== Gossypium hirsutum Beta-galactosidase (LOC107947406) ==

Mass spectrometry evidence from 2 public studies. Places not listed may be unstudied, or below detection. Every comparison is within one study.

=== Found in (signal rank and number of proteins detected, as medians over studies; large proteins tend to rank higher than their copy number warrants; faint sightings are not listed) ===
- pollen — #44 of 810 (1 study)
- mature pollen — #100 of 4400 (1 study)
- pollen, binucleate microspore stage — #710 of 4500 (1 study)